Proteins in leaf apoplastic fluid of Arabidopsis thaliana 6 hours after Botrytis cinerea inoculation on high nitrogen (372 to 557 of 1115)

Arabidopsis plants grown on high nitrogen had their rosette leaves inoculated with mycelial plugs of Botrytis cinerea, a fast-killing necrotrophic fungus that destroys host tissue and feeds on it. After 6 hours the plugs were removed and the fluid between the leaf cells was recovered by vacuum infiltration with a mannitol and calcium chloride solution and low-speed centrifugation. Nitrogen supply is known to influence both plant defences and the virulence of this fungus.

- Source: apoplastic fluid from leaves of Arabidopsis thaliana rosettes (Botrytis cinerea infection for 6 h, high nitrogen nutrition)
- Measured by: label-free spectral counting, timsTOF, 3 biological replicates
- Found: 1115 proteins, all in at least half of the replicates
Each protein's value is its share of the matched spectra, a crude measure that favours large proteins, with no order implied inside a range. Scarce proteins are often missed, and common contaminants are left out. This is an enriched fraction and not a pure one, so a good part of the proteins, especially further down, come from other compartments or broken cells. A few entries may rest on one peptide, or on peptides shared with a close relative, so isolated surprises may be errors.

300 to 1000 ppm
Oxalate--CoA ligase (AAE3) [Q9SMT7]: known location: cytoplasm; Acyl-CoA-binding domain-containing protein 6 (ACBP6) [P57752]: known location: cytoplasm and cell membrane; Acyl carrier protein 4, chloroplastic (ACP4) [Q9SW21]: known location: plastid and chloroplast; Acetyl-coenzyme A synthetase, chloroplastic/glyoxysomal (ACS) [B9DGD6]: known location: plastid and chloroplast; Alpha-galactosidase 3 (AGAL3) [Q8VXZ7]: known location: secreted and cell wall; AIG2-like protein D (AIG2LD) [A8MRP2]; Auxin-induced in root cultures protein 12 (AIR12) [Q94BT2]: known location: cell membrane; Alanine aminotransferase 1, mitochondrial (ALAAT1) [F4I7I0]: known location: mitochondrion; Delta-1-pyrroline-5-carboxylate dehydrogenase 12A1, mitochondrial (ALDH12A1) [Q8VZC3]: known location: mitochondrion; Aldehyde dehydrogenase family 2 member C4 (ALDH2C4) [Q56YU0]: known location: cytoplasm and cytosol; Succinate-semialdehyde dehydrogenase, mitochondrial (ALDH5F1) [Q9SAK4]: known location: mitochondrion; Alpha-amylase 1 (AMY1) [Q8VZ56]: known location: secreted and extracellular space; Aldo/keto reducatase family protein (At1g04420) [AT1G04420]; Thioredoxin-like 4, chloroplastic (At1g07700) [Q9C5C5]: known location: plastid and chloroplast; Elongation factor 1-alpha (At1g07920) [AT1G07920].
Nodulin-related protein 2 (At1g13930) [Q9XI93]; Pathogenesis-related thaumatin superfamily protein (At1g19320) [AT1G19320]; (thale cress) hypothetical protein (At1g21500) [AT1G21500]; Glycine--tRNA ligase, mitochondrial 1 (At1g29880) [O23627]: known location: mitochondrion and cytoplasm; Thioredoxin Y2, chloroplastic (At1g43560) [Q8L7S9]: known location: plastid and chloroplast; Malate dehydrogenase 1, mitochondrial (At1g53240) [Q9ZP06]: known location: mitochondrion; Probable elongation factor 1-gamma 2 (At1g57720) [Q9FVT2]; Probable aldo-keto reductase 4 (At1g60710) [Q93ZN2]; Probable fructokinase-6, chloroplastic (At1g66430) [Q9C524]: known location: plastid and chloroplast; Probable phosphoglucomutase, cytoplasmic 2 (At1g70730) [Q9SGC1]: known location: cytoplasm; Pathogenesis-related thaumatin superfamily protein (At1g73620) [AT1G73620]; DUF7734 domain-containing protein (At2g01755) [AT2G01755]; Alpha/beta-Hydrolases superfamily protein (At2g32520) [AT2G32520]; Haloacid dehalogenase-like hydrolase domain-containing protein At2g33255 (At2g33255) [Q8RYE9]; Berberine bridge enzyme-like 16 (At2g34810) [O64745]: known location: secreted and cell wall.
Appr-1-p processing enzyme family protein (At2g40600) [AT2G40600]; Peptide N-acetyl-beta-D-glucosaminyl asparaginase amidase A N-terminal domain-containing protein (At3g14920) [AT3G14920]; Hydrophobic seed protein domain-containing protein (At3g22120) [AT3G22120]; Dienelactone hydrolase domain-containing protein (At3g23600) [AT3G23600]; Glutathione reductase, cytosolic (At3g24170) [P48641]: known location: cytoplasm; Malate dehydrogenase, chloroplastic (At3g47520) [Q9SN86]: known location: plastid and chloroplast; GDSL esterase/lipase At3g48460 (At3g48460) [Q9STM6]: known location: secreted; Pectinesterase inhibitor domain-containing protein (At3g62820) [AT3G62820]; Putative lipid-binding protein At4g00165 (At4g00165) [Q8RW93]: known location: secreted; Coenzyme Q-binding protein COQ10 START domain-containing protein (At4g01883) [AT4G01883]; Uncharacterized oxidoreductase At4g09670 (At4g09670) [Q9SZ83]; (S)-ureidoglycine aminohydrolase cupin domain-containing protein (At4g10300) [AT4G10300]; Translation initiation factor IF-1, chloroplastic (At4g11175) [O82499]: known location: plastid and chloroplast; (thale cress) hypothetical protein (At4g12390) [AT4G12390]; Gamma interferon responsive lysosomal thiol (GILT) reductase family protein (At4g12900) [AT4G12900].
GDSL esterase/lipase At4g18970 (At4g18970) [Q93YW8]: known location: secreted; Extensin-like protein (At4g22470) [AT4G22470]; Pectin lyase-like superfamily protein (At4g23500) [AT4G23500]; Thylakoid lumenal 17.9 kDa protein, chloroplastic (At4g24930) [Q9SW33]: known location: plastid and chloroplast; Uncharacterized protein At4g28440 (At4g28440) [O49453]; Cell wall hydroxyproline-rich glycoprotein (At4g29240) [AT4G29240]; S-adenosyl-L-methionine-dependent methyltransferases superfamily protein (At4g29590) [AT4G29590]; Glucan endo-1,3-beta-glucosidase 5 (At4g31140) [Q9M088]: known location: cell membrane; Costars family protein At4g33640 (At4g33640) [Q8LBN7]; Thaumatin-like protein (At4g38670) [AT4G38670]; GDSL esterase/lipase At5g03610 (At5g03610) [Q9LZS7]: known location: secreted; 2-Cys peroxiredoxin BAS1-like, chloroplastic (At5g06290) [Q9C5R8]: known location: plastid and chloroplast; Classical AGP protein (At5g11680) [AT5G11680]; 30S ribosomal protein (At5g24490) [AT5G24490]; PsbP C-terminal domain-containing protein (At5g27390) [AT5G27390].
(thale cress) hypothetical protein (At5g41050) [AT5G41050]; Berberine bridge enzyme-like 25 (At5g44390) [Q9FKU9]: known location: secreted and cell wall; glucose-6-phosphate 1-epimerase (At5g57330) [AT5G57330]; Malate dehydrogenase [NADP], chloroplastic (At5g58330) [Q8H1E2]: known location: plastid and chloroplast; Probable pectate lyase 22 (At5g63180) [Q93Z25]; glucose-6-phosphate 1-epimerase (At5g66530) [AT5G66530]; Thioredoxin X, chloroplastic (ATHX) [Q8LD49]: known location: plastid and chloroplast; ATP synthase subunit alpha, chloroplastic (atpA) [P56757]: known location: plastid and chloroplast; Defensin-like protein 194 (ATTI3) [O22867]: known location: secreted; Blue copper protein (BCB) [Q07488]: known location: cell membrane; Acid beta-fructofuranosidase 4, vacuolar (BFRUCT4) [Q39041]: known location: vacuole and endoplasmic reticulum; Beta-glucosidase 40 (BGLU40) [Q9FZE0]; Protein BTR1 (BTR1) [Q9LZ82]: known location: cytoplasm; Cell wall / vacuolar inhibitor of fructosidase 1 (C/VIF1) [F4HWQ8]: known location: vacuole; Cathepsin B-like protease 3 (CATHB3) [Q94K85]: known location: vacuole.
Class V chitinase (ChiC) [O81862]; Cytokinin dehydrogenase 4 (CKX4) [Q9FUJ2]: known location: secreted and extracellular space; ATP-dependent Clp protease ATP-binding subunit CLPT1, chloroplastic (CLPT1) [Q93WL3]: known location: plastid and chloroplast; Cystine lyase CORI3 (CORI3) [Q9SUR6]; RNA-binding protein CP29B, chloroplastic (CP29B) [Q9ZUU4]: known location: plastid and chloroplast; Elongation factor G, chloroplastic (CPEFG) [Q9SI75]: known location: plastid and chloroplast; Superoxide dismutase [Cu-Zn] 2, chloroplastic (CSD2) [O78310]: known location: plastid and chloroplast; Citrate synthase 4, mitochondrial (CSY4) [P20115]: known location: mitochondrion; Amine oxidase [copper-containing] gamma 2 (CuAOgamma2) [Q9M2B9]: known location: secreted and extracellular space; Peptidyl-prolyl cis-trans isomerase CYP37, chloroplastic (CYP37) [P82869]: known location: plastid and chloroplast; Cytochrome b5 isoform E (CYTB5-E) [Q42342]: known location: cell membrane and endoplasmic reticulum; Dihydroxy-acid dehydratase, chloroplastic (DHAD) [Q9LIR4]: known location: plastid and chloroplast; Glutathione S-transferase DHAR3, chloroplastic (DHAR3) [Q8LE52]: known location: plastid and chloroplast; 3-dehydroquinate synthase, chloroplastic (DHQS) [Q8VYV7]: known location: plastid and chloroplast; 1-deoxy-D-xylulose 5-phosphate reductoisomerase, chloroplastic (DXR) [Q9XFS9]: known location: plastid and chloroplast.
Pyruvate dehydrogenase E1 component subunit alpha-1, mitochondrial (E1 ALPHA) [P52901]: known location: mitochondrion; ERBB-3 BINDING PROTEIN 1 (EBP1) [Q96327]: known location: nucleus; Glutathione reductase, chloroplastic (EMB2360) [P42770]: known location: plastid and chloroplast; Early nodulin-like protein 17 (ENODL17) [Q39131]: known location: cell membrane; Endochitinase EP3 (EP3) [Q9M2U5]; Protein EXORDIUM-like 5 (EXL5) [Q9SII5]: known location: secreted and extracellular space; Fatty-acid-binding protein 3, chloroplastic (FAP3) [Q9C8L2]: known location: plastid and chloroplast; Formate dehydrogenase, chloroplastic/mitochondrial (FDH1) [Q9S7E4]: known location: mitochondrion and plastid; Peptidyl-prolyl cis-trans isomerase FKBP13, chloroplastic (FKBP13) [Q9SCY2]: known location: plastid and chloroplast; Peptidyl-prolyl cis-trans isomerase FKBP18, chloroplastic (FKBP18) [Q9LM71]: known location: plastid and chloroplast; Berberine bridge enzyme-like 3 (FOX1) [Q9FZC4]: known location: endoplasmic reticulum and cell membrane; Ferredoxin-thioredoxin reductase catalytic chain, chloroplastic (FTRC) [Q9SJ89]: known location: plastid and chloroplast; Glyceraldehyde-3-phosphate dehydrogenase GAPA1, chloroplastic (GAPA1) [P25856]: known location: plastid and chloroplast; Glyceraldehyde-3-phosphate dehydrogenase GAPA2, chloroplastic (GAPA2) [Q9LPW0]: known location: plastid and chloroplast; Gibberellin-regulated protein 4 (GASA4) [P46690]: known location: secreted.
Gibberellin-regulated protein 6 (GASA6) [Q6NMQ7]: known location: secreted; Glycerophosphodiester phosphodiesterase GDPDL3 (GDPDL3) [Q9SZ11]: known location: cell membrane; Probable glutamyl endopeptidase, chloroplastic (GEP) [Q8VZF3]: known location: plastid and chloroplast; Gamma-glutamylcyclotransferase 2-3 (GGCT2;3) [Q84QC1]: known location: cytoplasm; Glycolate oxidase 1 (GLO1) [Q9LRR9]: known location: peroxisome; Glyoxylate/succinic semialdehyde reductase 2, chloroplastic (GLYR2) [F4I907]: known location: plastid and chloroplast; Probable glutathione peroxidase 2 (GPX2) [O04922]: known location: cytoplasm and cytosol; 14-3-3-like protein GF14 chi (GRF1) [P42643]: known location: nucleus and cytoplasm; 14-3-3-like protein GF14 omega (GRF2) [Q01525]: known location: nucleus and cytoplasm; 14-3-3-like protein GF14 psi (GRF3) [P42644]: known location: cytoplasm and nucleus; Glutaredoxin-C4 (GRXC4) [Q8LFQ6]: known location: cytoplasm; Glutaredoxin-C5, chloroplastic (GRXC5) [Q8GWS0]: known location: plastid and chloroplast; Monothiol glutaredoxin-S14, chloroplastic (GRXS14) [Q84Y95]: known location: plastid and chloroplast; Glutamate-1-semialdehyde 2,1-aminomutase 1, chloroplastic (GSA1) [P42799]: known location: plastid and chloroplast; Alpha-glucan water dikinase 1, chloroplastic (GWD1) [Q9SAC6]: known location: plastid and chloroplast.
Hevein-like preproprotein (HEL) [P43082]: known location: vacuole; Delta-aminolevulinic acid dehydratase 1, chloroplastic (HEMB1) [Q9SFH9]: known location: plastid and chloroplast; Beta-hexosaminidase 1 (HEXO1) [A7WM73]: known location: vacuole; Thiocyanate methyltransferase 1 (HOL1) [Q0WP12]; Heat shock 70 kDa protein 10, mitochondrial (HSP70-10) [Q9LDZ0]: known location: mitochondrion; 3-isopropylmalate dehydrogenase 3, chloroplastic (IMDH3) [Q9SA14]: known location: plastid and chloroplast; Stress-induced protein KIN2 (KIN2) [P31169]; Monodehydroascorbate reductase 2 (MDAR2) [Q93WJ8]: known location: cytoplasm; Methylesterase 2 (MES2) [O80476]; MD-2-related lipid-recognition protein 3 (ML3) [Q9FF98]: known location: vacuole and endoplasmic reticulum; Superoxide dismutase [Mn] 1, mitochondrial (MSD1) [O81235]: known location: mitochondrion; Protein MANNAN SYNTHESIS-RELATED 2 (MSR2) [Q0WPA5]: known location: Golgi; Alpha-N-acetylglucosaminidase (NAGLU) [Q9FNA3]; Nucleoside diphosphate kinase II, chloroplastic (NDPK2) [O64903]: known location: plastid and chloroplast; Omega-amidase, chloroplastic (NLP3) [Q8RUF8]: known location: plastid and chloroplast.
NADPH:quinone oxidoreductase (NQR) [Q9LK88]: known location: cell membrane; Organellar oligopeptidase A, chloroplastic/mitochondrial (OOP) [Q94AM1]: known location: mitochondrion and plastid; Pectin acetylesterase 8 (PAE8) [Q6DBP4]: known location: secreted and cell wall; Proteasome subunit alpha type-3 (PAG1) [O23715]: known location: cytoplasm and nucleus; Probable inactive purple acid phosphatase 1 (PAP1) [Q9LMX4]: known location: secreted; Probable inactive purple acid phosphatase 29 (PAP29) [Q9FMK9]: known location: secreted; Pyruvate dehydrogenase E1 component subunit alpha-3, chloroplastic (PDH-E1 ALPHA) [O24457]: known location: plastid and chloroplast; Protein disulfide-isomerase like 2-1 (PDIL2-1) [O22263]: known location: endoplasmic reticulum; Peroxidase 4 (PER4) [Q9LE15]: known location: secreted; Peroxidase 63 (PER63) [Q9FL16]: known location: secreted; Peroxidase 67 (PER67) [Q9LVL2]: known location: secreted; Phosphoglycerate kinase 3, cytosolic (PGK3) [Q9SAJ4]: known location: cytoplasm; 2,3-bisphosphoglycerate-independent phosphoglycerate mutase 1 (PGM1) [O04499]: known location: cytoplasm; Phospholipase D alpha 1 (PLDALPHA1) [Q38882]: known location: cytoplasm and cell membrane; Probable pectinesterase/pectinesterase inhibitor 12 (PME12) [O48711]: known location: secreted and cell wall.
Probable pectinesterase/pectinesterase inhibitor 34 (PME34) [Q9M3B0]: known location: membrane; Probable pectinesterase/pectinesterase inhibitor 35 (PME35) [Q9LYT5]: known location: secreted and cell wall; Pectinesterase inhibitor 11 (PMEI11) [Q9STY5]: known location: secreted and extracellular space; Pectinesterase inhibitor 7 (PMEI7) [Q9SB37]: known location: secreted and extracellular space; Phosphoenolpyruvate carboxylase 1 (PPC1) [Q9MAH0]: known location: cytoplasm; Photosystem I reaction center subunit IV A, chloroplastic (PSAE1) [Q9S831]: known location: plastid and chloroplast; Photosystem II reaction center PSB28 protein, chloroplastic (PSB28) [Q8W0Y8]: known location: plastid and chloroplast; Photosystem II 5 kDa protein, chloroplastic (PSBT) [Q39195]: known location: plastid and chloroplast; Phosphoserine phosphatase, chloroplastic (PSP) [O82796]: known location: plastid and chloroplast; Small ribosomal subunit protein cS22 (PSRP2) [Q8VYM4]: known location: plastid and chloroplast; Ras-related protein RABH1b (RABH1B) [O80501]: known location: Golgi and cytoplasm; Small ribosomal subunit protein RACK1z (RACK1A) [O24456]: known location: cytoplasm and nucleus; Large ribosomal subunit protein uL2z (RPL8A) [P46286]: known location: cytoplasm; Small ribosomal subunit protein bTHXc (RPS31) [O80439]: known location: plastid and chloroplast; Small ribosomal subunit protein uS2z (RPSaA) [Q08682]: known location: cytoplasm.
Subtilisin-like protease SBT1.3 (SBT1.3) [Q9FLI4]: known location: secreted; Subtilisin-like protease SBT2.3 (SBT2.3) [Q9FI12]: known location: secreted; Subtilisin-like protease SBT2.6 (SBT2.6) [Q9SZV5]: known location: secreted; Subtilisin-like protease SBT3.13 (SBT3.13) [Q8GUK4]: known location: secreted; Subtilisin-like protease SBT1.1 (SBTI1.1) [Q84WS0]: known location: secreted and extracellular space; Serine carboxypeptidase-like 27 (SCPL27) [Q9SFB5]: known location: secreted; Sorbitol dehydrogenase (SDH) [Q9FJ95]: known location: mitochondrion and cell membrane; Monocopper oxidase-like protein SKU5 (SKU5) [Q9SU40]: known location: secreted and cell wall; Sulfite oxidase (SOX) [Q9S850]: known location: peroxisome; Protein trichome birefringence-like 40 (TBL40) [Q67XC4]: known location: membrane; Protein trichome birefringence-like 45 (TBL45) [O80872]: known location: membrane; Thylakoid lumenal 29 kDa protein, chloroplastic (TL29) [P82281]: known location: plastid and chloroplast; Receptor-like kinase TMK3 (TMK3) [Q9SIT1]: known location: membrane; Threonine synthase 1, chloroplastic (TS1) [Q9S7B5]: known location: plastid and chloroplast; Tryptophan synthase alpha chain, chloroplastic (TSA1) [Q42529]: known location: plastid and chloroplast.
Ultraviolet-B receptor UVR8 (UVR8) [Q9FN03]: known location: nucleus and cytoplasm; V-type proton ATPase subunit B3 (VHA-B3) [Q8W4E2]: known location: vacuole; V-type proton ATPase subunit C (VHA-C) [Q9SDS7]: known location: vacuole; V-type proton ATPase subunit E1 (VHA-E1) [Q39258]: known location: vacuole; Probable xyloglucan endotransglucosylase/hydrolase protein 23 (XTH23) [Q38910]: known location: secreted and cell wall; Protein YCF54, chloroplastic (YCF54) [Q9LVM3]: known location: plastid and chloroplast.